# Urine proteome of wild-type mice

Urine was collected from wild-type mice that served as controls in a study of Mucolipidosis type IV, a lysosomal storage disease caused by loss of the lysosomal cation channel TRPML-1. The disease can involve the kidney, where proximal tubule cells normally reclaim filtered proteins from the urine by apical endocytosis. Protein content was measured by label-free LC-MS/MS.

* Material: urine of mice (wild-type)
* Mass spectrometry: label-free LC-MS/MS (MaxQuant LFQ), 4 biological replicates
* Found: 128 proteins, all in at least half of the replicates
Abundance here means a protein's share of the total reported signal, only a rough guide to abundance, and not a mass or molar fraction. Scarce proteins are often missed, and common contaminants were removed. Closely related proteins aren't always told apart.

rank,symbol,abundance (ppm)
1,Mup14,660000
2,Mup20,97000
3,Mup10,81000
4,Mup3,35000
5,Mup18/Mup6/Mup11,31000
6,Klk1/Klk1b5,16000
7,Mup1,11000
8,Mep1a,11000
9,Alb,9400
10,Egf,8100
11,Cfd,6100
12,Mup17,3700
13,Umod,2900
14,Clu,2500
15,Serpina1d,2000
16,Dnase1,1900
17,Amy2a5,1900
18,Napsa,1500
19,Spp1,1200
20,Sod1,840
21,Kng2,820
22,Ptgds,720
23,Scgb1b20,690
24,Gm2a,660
25,Leg1,590
26,Cdh1,590
27,Lrp2,550
28,Igkc,440
29,Scgb1b2,430
30,Serpina1c,410
31,Psap,410
32,Ly6d,370
33,Pzp,360
34,Hexb,300
35,Mup2,290
36,Lrg1,290
37,Sod3,290
38,AI182371,280
39,Ctse,250
40,Ca1,240
41,Tf,240
42,Galns,230
43,Serpina3k,200
44,Ctbs,180
45,P01666,180
46,Vnn1,180
47,Vdac1,170
48,Plau,170
49,Ggt1,160
50,Lyve1,150
51,Mep1b,130
52,Ctsa,130
53,Ambp,120
54,Actg1/Actb/Acta1/…,120
55,Serpina1b,120
56,Fn1,120
57,Atox1,120
58,Gaa,110
59,Obp1a,110
60,Igfbp7,110
61,Guca2b,100
62,Sh3bgrl3,99
63,Col6a3,91
64,Mup8,91
65,Prcp,90
66,Abca13,89
67,Dpp7,89
68,Apod,79
69,Mup21,75
70,Pigr,75
71,Anpep,74
72,Glycam1,73
73,Aga,70
74,Ces1c,67
75,Cdh13,67
76,Pcolce,65
77,Glb1,64
78,Naglu,62
79,Ttr,60
80,Serpina1e,60
81,Ly86,60
82,Smpdl3a,57
83,Scgb1b3,52
84,Nucb1,50
85,Ctsz,48
86,Cubn,47
87,Cd44,47
88,Slc3a1,46
89,Cst3,44
90,Ace,39
91,Ctsb,37
92,Flna,36
93,Obp2a,34
94,Arsb,31
95,Ldhb,31
96,Eno1,29
97,Gpx6,27
98,Sgsh,26
99,Obp1b,26
100,Mxra8,22
101,Cpq,22
102,Ggh,21
103,Man2b2,21
104,Nherf1,21
105,Mup5,18
106,Vcam1,18
107,Prdx3,18
108,Aoah,17
109,Gns,16
110,Col1a1,16
111,S100g,16
112,Igkv5-39,16
113,Cfb,15
114,Scpep1,14
115,Rnaset2b/Rnaset2a,13
116,Gusb,12
117,Galc,12
118,Fxyd2,12
119,Epdr1,11
120,Tpi1,9.7
121,Afm,9.7
122,Agt,7.7
123,Plbd2,7.3
124,Phpt1,6.6
125,Enpep,6.2
126,Man2b1,5.8
127,Igkv8-19,4.4
128,Myh2/Myh8/Myh4/…,3.3

Major urinary proteins, the lipocalins that mice secrete in urine as pheromone carriers, fill the top of the list. Several kidney-derived proteins also rank highly: kallikrein-1, pro-EGF, uromodulin and the brush-border protease meprin A, along with a small amount of the proximal tubule endocytic receptor megalin (Lrp2). Albumin and other plasma proteins sit well below the leading major urinary proteins, in line with efficient tubular reabsorption of filtered protein in healthy mice. Values are each protein's share of the total measured protein intensity, not absolute amounts.